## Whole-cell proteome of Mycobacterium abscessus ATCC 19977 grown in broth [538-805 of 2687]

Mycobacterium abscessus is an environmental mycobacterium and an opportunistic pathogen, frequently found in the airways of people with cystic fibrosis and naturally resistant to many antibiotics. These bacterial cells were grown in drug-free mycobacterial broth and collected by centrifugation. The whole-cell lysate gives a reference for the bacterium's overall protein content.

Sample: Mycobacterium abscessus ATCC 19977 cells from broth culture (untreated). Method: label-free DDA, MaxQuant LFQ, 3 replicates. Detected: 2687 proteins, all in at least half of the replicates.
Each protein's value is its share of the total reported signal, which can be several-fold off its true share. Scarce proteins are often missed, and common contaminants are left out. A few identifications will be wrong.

secA (Protein translocase subunit SecA) [B1MF49]: 310 ppm; MAB_3991c (Possible Uroporphyrin-III C-methyltransferase) [B1MHI4]: 310 ppm; MAB_2786 (Secreted protein) [B1MC94]: 310 ppm; MAB_4012c (Transmembrane protein) [B1MHK5]: 310 ppm; MAB_0110c (Conserved hypothetical membrane protein) [B1MEE6]: 310 ppm; MAB_0091 (Putative ferredoxin-dependent glutamate synthase) [B1MEC7]: 310 ppm; coaBC (Coenzyme A biosynthesis bifunctional protein CoaBC) [B1MCC9]: 310 ppm; psd (Phosphatidylserine decarboxylase proenzyme) [B1MH53]: 310 ppm; hflX (GTPase HflX) [B1MCZ9]: 310 ppm; prcA (Proteasome subunit alpha) [B1MAI3]: 310 ppm; argS (Arginine--tRNA ligase) [B1MLU2]: 310 ppm; MAB_4252c (DUF3151 domain-containing protein) [B1MIV4]: 310 ppm; metZ (O-succinylhomoserine sulfhydrylase) [B1MIU4]: 310 ppm; MAB_4547 (Probable aldehyde dehydrogenase) [B1MKX1]: 310 ppm; ahpD (Alkyl hydroperoxide reductase AhpD) [B1MJX0]: 300 ppm; MAB_1256c (Lipid droplet-associated protein) [B1MKQ2]: 300 ppm; MAB_4284c (Collagen-like protein) [B1MIY6]: 300 ppm; MAB_2624c (High-affinity branched-chain amino acid ABC transporter (LivM)) [B1MBT3]: 300 ppm; guaA (GMP synthase [glutamine-hydrolyzing]) [B1MG47]: 300 ppm; panC (Pantothenate synthetase) [B1MGV6]: 300 ppm; MAB_3838c (Putative ferredoxin reductase) [B1MGG7]: 300 ppm; MAB_3332c (DoxX family protein) [B1MDT9]: 300 ppm; proS (Proline--tRNA ligase) [B1MD96]: 300 ppm; MAB_1486c (Putative oxidoreductase) [B1MLZ5]: 300 ppm; MAB_3008 (Probable polyphosphate glucokinase PpgK) [B1MCW5]: 300 ppm; atpB (ATP synthase subunit a) [B1MLV6]: 300 ppm; argD (Acetylornithine aminotransferase) [B1MAZ9]: 300 ppm; MAB_0020 (DUF3566 domain-containing protein) [B1ME59]: 300 ppm; MAB_3248c (OsmC family protein) [B1MDK5]: 300 ppm; cobB (Hydrogenobyrinate a,c-diamide synthase) [B1MDB1]: 300 ppm.
MAB_2560 (LGFP repeat) [B1MBM0]: 300 ppm; MAB_4098c (Phenyloxazoline synthase MbtB) [B1MIF0]: 300 ppm; MAB_0023 (Transcriptional regulator, LysR family) [B1ME61]: 300 ppm; MAB_2363 (Channel-forming protein) [B1MB23]: 300 ppm; MAB_4102c (Uncharacterized protein) [B1MIF4]: 300 ppm; MAB_4185c (Putative tuberculin related peptide) [B1MIN7]: 300 ppm; MAB_2069 (Metal-dependent hydrolase) [B1MP99]: 300 ppm; MAB_3350 (Putative enoyl-CoA hydratase/isomerase) [B1MDV7]: 300 ppm; MAB_0939 (Probable polyketide synthase) [B1MJ75]: 300 ppm; MAB_0148c (PPE family protein) [B1MEI4]: 290 ppm; MAB_1030 (Uncharacterized protein) [B1MJG4]: 290 ppm; coaD (Phosphopantetheine adenylyltransferase) [B1MDL6]: 290 ppm; pgi (Glucose-6-phosphate isomerase) [B1MJI5]: 290 ppm; MAB_3503 (Putative ABC transporter, ATP-binding protein) [B1MEX3]: 290 ppm; MAB_1840c (Putative beta-glucanase) [B1MNM2]: 290 ppm; MAB_2797c (Putative riboflavin synthase alpha chain) [B1MCA5]: 290 ppm; MAB_3510c (Putative dienelactone hydrolase) [B1MEY0]: 290 ppm; lysS (Lysine--tRNA ligase) [B1MGV9]: 290 ppm; MAB_0217c (Cysteine desulfurase) [B1MEQ3]: 290 ppm; MAB_1081 (Hypothetical porin) [B1MK79]: 290 ppm; MAB_3983c (Lipoprotein) [B1MHH6]: 290 ppm; MAB_0178 (Hypothetical cutinase) [B1MEL4]: 290 ppm; MAB_1528c (Probable oxidoreductase) [B1MMQ2]: 290 ppm; MAB_0222c (Putative DNA-binding protein) [B1MFC2]: 290 ppm; dut (Deoxyuridine 5-triphosphate nucleotidohydrolase) [B1MCW0]: 290 ppm; MAB_0267 (tRNA adenosine deaminase) [B1MFG7]: 280 ppm; MAB_2126 (Putative L-lactate 2-monooxygenase) [B1MPF6]: 280 ppm; MAB_3543c (RNA polymerase sigma factor) [B1MF13]: 280 ppm; MAB_1577c (DUF1542 domain-containing protein) [B1MMV0]: 280 ppm; MAB_4410c (PEP phosphonomutase and related enzymes) [B1MJX3]: 280 ppm.
MAB_3219 (Acid stress chaperone HdeA) [B1MDH4]: 280 ppm; MAB_0147c (ESX secretion-associated protein EspG) [B1MEI3]: 280 ppm; MAB_4103c (Probable methyltransferase) [B1MIF5]: 280 ppm; MAB_2419c (PknH_C domain-containing protein) [B1MB79]: 280 ppm; MAB_0034c (Non-specific serine/threonine protein kinase) [B1ME72]: 280 ppm; aspS (Aspartate--tRNA(Asp/Asn) ligase) [B1MCH3]: 280 ppm; MAB_1466c (Possible lipoprotein peptidase LpqM) [B1MLX5]: 280 ppm; MAB_3355 (Putative secreted hydrolase) [B1MDW2]: 280 ppm; MAB_0765 (Hypothetical conserved integral membrane protein) [B1MI39]: 280 ppm; MAB_0744 (Probable transcriptional regulatory protein) [B1MI18]: 280 ppm; MAB_3270c (Probable lipase/esterase LipN) [B1MDM7]: 280 ppm; MAB_1515c (Alkyl hydroperoxide reductase/ Thiol specific antioxidant/ Mal allergen) [B1MMN9]: 280 ppm; MAB_0108c (Uncharacterized protein) [B1MEE4]: 280 ppm; purH (Bifunctional purine biosynthesis protein PurH) [B1MJJ8]: 280 ppm; nadE (NH(3)-dependent NAD(+) synthetase) [B1ME26]: 280 ppm; MAB_4113 (Glucose-1-phosphate thymidylyltransferase) [B1MIG5]: 280 ppm; MAB_1821 (Uncharacterized protein) [B1MNK4]: 280 ppm; MAB_0643 (Putative short-chain dehydrogenase/reductase) [B1MH57]: 270 ppm; MAB_4950c (Putative chromosome partitioning protein/ cobyrinic acid a,c-diamide synthase) [B1MN92]: 270 ppm; MAB_2157 (Probable acyl-[acyl-carrier protein] desaturase) [B1MAG7]: 270 ppm; MAB_0171 (UDP-galactofuranosyl transferase GlfT2) [B1MEK7]: 270 ppm; MAB_0244 (Uncharacterized protein) [B1MFE4]: 270 ppm; MAB_0156c (Iron-sulfur cluster-binding protein, RIESKE family) [B1MEJ2]: 270 ppm; MAB_2711c (Probable methylmalonyl-CoA mutase large subunit MutB) [B1MC19]: 270 ppm; mfs (Triacylglyceride transporter MAB_2807) [B1MCB5]: 270 ppm; MAB_2212 (Probable polyketide synthase) [B1MAM2]: 270 ppm; MAB_0206 (Possible aminotransferase/cysteine desulfurase) [B1MEP2]: 270 ppm; MAB_1630c (EfeO-type cupredoxin-like domain-containing protein) [B1MN03]: 270 ppm; MAB_0974 (Uncharacterized protein) [B1MJB0]: 270 ppm; MAB_2712c (Methylmalonyl-CoA mutase) [B1MC20]: 270 ppm.
MAB_1616 (Secreted protein) [B1MMY9]: 270 ppm; MAB_3603c (Probable phosphomannomutase) [B1MF72]: 270 ppm; MAB_3490c (Lipoprotein) [B1MEW0]: 270 ppm; MAB_0092 (Probable NADH-dependent glutamate synthase (Small subunit) GltD) [B1MEC8]: 270 ppm; disA (DNA integrity scanning protein DisA) [B1MGX6]: 270 ppm; MAB_4253 (DUF4878 domain-containing protein) [B1MIV5]: 270 ppm; trpE (Anthranilate synthase component 1) [B1MBV6]: 270 ppm; gcvP (Glycine dehydrogenase (decarboxylating)) [B1MB67]: 270 ppm; ileS (Isoleucine--tRNA ligase) [B1MC13]: 270 ppm; MAB_1529c (MaoC_dehydrat_N domain-containing protein) [B1MMQ3]: 270 ppm; MAB_4003c (Putative UDP-glucose 4-epimerase GalE1) [B1MHJ6]: 270 ppm; MAB_4605c (Aldehyde dehydrogenase) [B1ML29]: 260 ppm; MAB_4277 (Luciferase-like monooxygenase superfamily) [B1MIX9]: 260 ppm; MAB_3471 (Succinate-semialdehyde dehydrogenase) [B1MEU1]: 260 ppm; MAB_3035 (Trans-2,3-dihydro-3-hydroxyanthranilate isomerase) [B1MCZ2]: 260 ppm; MAB_4624 (Putative phenylacetic acid degradation protein) [B1ML48]: 260 ppm; aroA (3-phosphoshikimate 1-carboxyvinyltransferase) [B1MF16]: 260 ppm; hemC (Porphobilinogen deaminase) [B1MHI5]: 260 ppm; hisB (Imidazoleglycerol-phosphate dehydratase) [B1MBX7]: 260 ppm; MAB_4537c (L,D-TPase catalytic domain-containing protein) [B1MKW1]: 260 ppm; whiA (Probable cell division protein WhiA) [B1MC89]: 260 ppm; MAB_1013 (Uncharacterized protein) [B1MJE7]: 260 ppm; bipA (50S ribosomal subunit assembly factor BipA) [B1MLH1]: 260 ppm; proC (Pyrroline-5-carboxylate reductase) [B1MHJ8]: 260 ppm; MAB_4119 (CMD domain-containing protein) [B1MIH1]: 260 ppm; MAB_0106c (Ala_racemase_N domain-containing protein) [B1MEE2]: 260 ppm; MAB_0905 (Putative enoyl-CoA hydratase/isomerase) [B1MJ43]: 260 ppm; ppk (Polyphosphate kinase) [B1MDP7]: 260 ppm; MAB_2010 (Purine nucleoside phosphorylase) [B1MP41]: 260 ppm; MAB_4116c (Putative membrane protein, MmpL) [B1MIG8]: 260 ppm.
MAB_3996 (MaoC_dehydrat_N domain-containing protein) [B1MHI9]: 260 ppm; MAB_0170 (UDP-galactopyranose mutase (Glf)) [B1MEK6]: 260 ppm; folE (GTP cyclohydrolase 1) [B1MGU9]: 260 ppm; aroC (Chorismate synthase) [B1MCF1]: 260 ppm; MAB_1914c (Probable adenylate cyclase) [B1MNU6]: 260 ppm; MAB_3124 (Probable enoyl-CoA hydratase) [B1MD80]: 260 ppm; MAB_1039 (Putative short-chain dehydrogenase/reductase) [B1MJH3]: 260 ppm; rbfA (Ribosome-binding factor A) [B1MD86]: 260 ppm; MAB_3942 (N-acetyltransferase domain-containing protein) [B1MHD5]: 260 ppm; MAB_1659c (Sulfate adenylyltransferase) [B1MN32]: 250 ppm; MAB_3017 (Enamine/imine deaminase) [B1MCX4]: 250 ppm; MAB_3110 (Probable iron dependent transcriptional repressor FeoA) [B1MD66]: 250 ppm; MAB_p03 (Antitoxin) [B1MAD6]: 250 ppm; MAB_4243c (Rhodanese domain-containing protein) [B1MIU5]: 250 ppm; cysS (Cysteine--tRNA ligase) [B1MGY5]: 250 ppm; MAB_3507 (Putative ABC transporter, ATP-binding protein) [B1MEX7]: 250 ppm; MAB_1344c (Putative DTDP-glucose-4,6-dehydratase-related protein) [B1MLK5]: 250 ppm; MAB_4579c (Probable NAD(P) transhydrogenase, alpha1 subunit PntAA) [B1ML03]: 250 ppm; MAB_0565c (Mycobacterium membrane protein) [B1MGX9]: 250 ppm; ilvA (L-threonine dehydratase) [B1MC00]: 250 ppm; MAB_4806c (LysM domain-containing protein) [B1MM89]: 250 ppm; MAB_1197 (Probable cystathionine gamma-synthase (CGS)) [B1MKJ3]: 250 ppm; MAB_4099c (Phenyloxazoline synthase MbtB) [B1MIF1]: 250 ppm; MAB_3063 (LEH domain-containing protein) [B1MD20]: 250 ppm; MAB_0380 (Probable short-chain dehydrogenase/reductase) [B1MFS9]: 250 ppm; MAB_1417 (Putative lipoprotein LprC) [B1MLS6]: 250 ppm; MAB_2970c (Polyketide cyclase / dehydrase and lipid transport) [B1MCS7]: 250 ppm; MAB_0342c (Putative nitroreductase family protein) [B1MFP1]: 250 ppm; MAB_2780c (Putative transporter) [B1MC88]: 250 ppm; MAB_3002c (DUF3710 domain-containing protein) [B1MCV9]: 250 ppm.
thyA (Thymidylate synthase) [B1MD47]: 250 ppm; MAB_3485 (Histidinol-phosphatase) [B1MEV5]: 250 ppm; MAB_1561 (Glutamate dehydrogenase) [B1MMT4]: 250 ppm; MAB_2891c (Probable acyl-CoA thioesterase II (TesB2)) [B1MCJ9]: 250 ppm; MAB_2061c (Putative transcriptional regulator, TetR family) [B1MP92]: 250 ppm; MAB_3381c (Methyltransf_11 domain-containing protein) [B1MDY8]: 250 ppm; prfB (Peptide chain release factor 2) [B1MEU8]: 250 ppm; MAB_4436c (DinB family protein) [B1MJZ9]: 250 ppm; MAB_0009 (DUF3558 domain-containing protein) [B1ME48]: 250 ppm; MAB_1247c (Alkaline shock protein 23) [B1MKP3]: 250 ppm; MAB_4927 (DUF4393 domain-containing protein) [B1MML0]: 250 ppm; MAB_4055c (Putative acyl-CoA synthetase) [B1MHP8]: 250 ppm; MAB_4755c (Lactamase_B domain-containing protein) [B1MM38]: 240 ppm; MAB_2995 (Trk system potassium uptake protein TrkA) [B1MCV2]: 240 ppm; MAB_2662 (Probable peroxidoxin BcpB) [B1MBX1]: 240 ppm; msrA (Peptide methionine sulfoxide reductase MsrA) [B1MEF6]: 240 ppm; rph (Ribonuclease PH) [B1MLZ3]: 240 ppm; MAB_1087 (Molybdopterin molybdenumtransferase) [B1MK85]: 240 ppm; MAB_1162c (Efem/EfeO family lipoprotein) [B1MKF8]: 240 ppm; MAB_1664c (Transcription regulator of the Arc/MetJ class) [B1MN37]: 240 ppm; MAB_3406 (Probable geranylgeranyl reductase) [B1ME13]: 240 ppm; nadK (NAD kinase) [B1MB20]: 240 ppm; MAB_1615 (Low molecular weight antigen MTB12-like C-terminal domain-containing protein) [B1MMY8]: 240 ppm; MAB_2431c (Possible luciferase-like oxidoreductase) [B1MB91]: 240 ppm; MAB_3633 (Nucleoside triphosphate pyrophosphatase) [B1MFA1]: 240 ppm; MAB_2744c (FeS_assembly_P domain-containing protein) [B1MC52]: 240 ppm; ychF (Ribosome-binding ATPase YchF) [B1MKR2]: 240 ppm; MAB_2457c (TetR family transcriptional regulator) [B1MBB7]: 240 ppm; MAB_1676 (Isoprenyl transferase) [B1MN49]: 240 ppm; dapF (Diaminopimelate epimerase) [B1MD00]: 240 ppm.
glpK (Glycerol kinase) [B1MFT1]: 240 ppm; MAB_1328 (Aminotransferase) [B1MLI9]: 240 ppm; lysA (Diaminopimelate decarboxylase) [B1MLU3]: 240 ppm; ku (Non-homologous end joining protein Ku) [B1MJG6]: 240 ppm; MAB_3698 (Putative ABC transporter, ATP-binding protein) [B1MG27]: 240 ppm; MAB_3524c (Aminoglycoside phosphotransferase) [B1MEZ4]: 240 ppm; MAB_2394 (Toxin) [B1MB54]: 240 ppm; MAB_3939 (Deazaflavin-dependent nitroreductase family protein) [B1MHD2]: 240 ppm; MAB_0930 (Putative ferredoxin/ferredoxin--NADP reductase) [B1MJ66]: 240 ppm; glmU (Bifunctional protein GlmU) [B1MKE4]: 240 ppm; MAB_2623c (Branched-chain amino acid ABC transporter (LivG)) [B1MBT2]: 240 ppm; add (Adenosine deaminase) [B1MFZ9]: 240 ppm; MAB_3081 (Short-chain dehydrogenase/reductase) [B1MD38]: 240 ppm; MAB_3763 (Cutinase) [B1MG92]: 240 ppm; MAB_4596c (Putative Mce family protein) [B1ML20]: 240 ppm; MAB_4189 (Probable exodeoxyribonuclease III protein XthA) [B1MIP1]: 240 ppm; MAB_1189c (Probable methylmalonic acid semialdehyde dehydrogenase MmsA) [B1MKI5]: 240 ppm; MAB_2748c (SUF system FeS cluster assembly SufBD core domain-containing protein) [B1MC56]: 230 ppm; leuD (3-isopropylmalate dehydratase small subunit) [B1MDQ0]: 230 ppm; MAB_3904 (Usp domain-containing protein) [B1MH97]: 230 ppm; mraZ (Transcriptional regulator MraZ) [B1MP28]: 230 ppm; MAB_0410c (Probable anion transporter ATPase) [B1MFV9]: 230 ppm; MAB_3800c (Glutamate dehydrogenase) [B1MGD0]: 230 ppm; MAB_0523 (Hypoxanthine phosphoribosyltransferase) [B1MGT8]: 230 ppm; MAB_4339c (Sacchrp_dh_NADP domain-containing protein) [B1MJQ4]: 230 ppm; MAB_3786c (Uncharacterized protein) [B1MGB6]: 230 ppm; thrB (Homoserine kinase) [B1MLU6]: 230 ppm; leuC (3-isopropylmalate dehydratase large subunit) [B1MDQ1]: 230 ppm; MAB_4903 (Lipoprotein) [B1MMI6]: 230 ppm; pheT (Phenylalanine--tRNA ligase beta subunit) [B1MAZ5]: 230 ppm.
ruvA (Holliday junction branch migration complex subunit RuvA) [B1MCJ1]: 230 ppm; MAB_2871c (Secreted protein) [B1MCH9]: 230 ppm; MAB_1188c (Probable acyl-CoA dehydrogenase) [B1MKI4]: 230 ppm; MAB_3142c (Putative transmembrane efflux protein) [B1MD98]: 230 ppm; MAB_3077c (Secreted protein) [B1MD34]: 230 ppm; MAB_2997c (DNA helicase) [B1MCV4]: 230 ppm; MAB_4895c (Replicative DNA helicase) [B1MMH8]: 230 ppm; ftsH (ATP-dependent zinc metalloprotease FtsH) [B1MGU8]: 230 ppm; MAB_0607 (Probable short-chain dehydrogenase/reductase) [B1MH21]: 230 ppm; MAB_1084c (CxxC_CXXC_SSSS domain-containing protein) [B1MK82]: 230 ppm; MAB_0164 (Probable short chain dehydrogenase/reductase) [B1MEK0]: 230 ppm; MAB_2994 (Trk system potassium uptake protein CeoB) [B1MCV1]: 230 ppm; MAB_1660c (Sulfate adenylyltransferase subunit 2) [B1MN33]: 220 ppm; MAB_1869c (Probable zinc-dependent alcohol dehydrogenase AdhE2) [B1MNQ1]: 220 ppm; ftsY (Signal recognition particle receptor FtsY) [B1MDJ8]: 220 ppm; MAB_0192c (Probable oxidoreductase) [B1MEM8]: 220 ppm; MAB_2362 (TPPK_C domain-containing protein) [B1MB22]: 220 ppm; MAB_0411c (Putative anion transporter ATPase) [B1MFW0]: 220 ppm; MAB_3789c (Possible protease IV SppA (Endopeptidase IV)) [B1MGB9]: 220 ppm; MAB_2449 (Bac_luciferase domain-containing protein) [B1MBA9]: 220 ppm; MAB_2679 (Uncharacterized protein) [B1MBY8]: 220 ppm; MAB_1829 (DUF3558 domain-containing protein) [B1MNL1]: 220 ppm; MAB_1919 (AB hydrolase-1 domain-containing protein) [B1MNV1]: 220 ppm; MAB_4117c (Putative membrane protein, MmpS family) [B1MIG9]: 220 ppm; MAB_1465 (Thioredoxin domain-containing protein) [B1MLX4]: 220 ppm; MAB_0751c (Phosphate-specific transport system accessory protein PhoU) [B1MI25]: 220 ppm; MAB_0931c (Putative glyoxalase/bleomycin resistance protein) [B1MJ67]: 220 ppm; MAB_2724c (VWFA domain-containing protein) [B1MC32]: 220 ppm; MAB_0895c (Dihydrolipoamide acetyltransferase component of pyruvate dehydrogenase complex) [B1MJ33]: 220 ppm; dapB (4-hydroxy-tetrahydrodipicolinate reductase) [B1MD52]: 220 ppm.
carA (Carbamoyl-phosphate synthase small chain) [B1MCD6]: 220 ppm; MAB_2477c (Probable monooxygenase) [B1MBD7]: 220 ppm; MAB_3281 (Putative enoyl-CoA hydratase/isomerase) [B1MDN8]: 220 ppm; MAB_0412 (DUF4177 domain-containing protein) [B1MFW1]: 220 ppm; MAB_0033c (Serine/threonine-protein kinase PknB) [B1ME71]: 220 ppm; MAB_0318c (MurNAc-LAA domain-containing protein) [B1MFL7]: 220 ppm; hisS (Histidine--tRNA ligase) [B1MCI0]: 220 ppm; recA (Protein RecA) [B1MD17]: 220 ppm; MAB_0062 (Pyridine nucleotide-disulphide oxidoreductase family) [B1ME98]: 220 ppm; MAB_3527 (Putative transcriptional regulator, TetR family) [B1MEZ7]: 220 ppm; MAB_0960 (Lactamase_B domain-containing protein) [B1MJ96]: 220 ppm; MAB_3780 (dTDP-4-dehydrorhamnose 3,5-epimerase RmlC) [B1MGB0]: 220 ppm; MAB_2340 (Ornithine carbamoyltransferase) [B1MB00]: 210 ppm; def (Peptide deformylase) [B1MIN9]: 210 ppm; lgt (Phosphatidylglycerol--prolipoprotein diacylglyceryl transferase) [B1MBV1]: 210 ppm; MAB_0876 (DUF3027 domain-containing protein) [B1MJ14]: 210 ppm; MAB_3530c (Ferritin-like domain-containing protein) [B1MF00]: 210 ppm; MAB_4013c (Ppx-GppA domain-containing protein) [B1MHK6]: 210 ppm; MAB_2785 (PASTA domain-containing protein) [B1MC93]: 210 ppm; MAB_4611c (Putative transcriptional regulator) [B1ML35]: 210 ppm; MAB_0089c (Metal-dependent hydrolase) [B1MEC5]: 210 ppm; MAB_0628 (AAA_31 domain-containing protein) [B1MH42]: 210 ppm; MAB_3719c (Putative cholesterol oxidase ChoD) [B1MG48]: 210 ppm; MAB_1585 (Putative acetyltransferase) [B1MMV8]: 210 ppm; MAB_0831 (Cyclase) [B1MIA3]: 210 ppm; MAB_3702 (Putative tRNA (cytidine(34)-2-O)-methyltransferase) [B1MG31]: 210 ppm; MAB_1556 (SMI1/KNR4 family protein) [B1MMS9]: 210 ppm; MAB_2046 (Possible transcriptional regulator, TetR family) [B1MP77]: 210 ppm.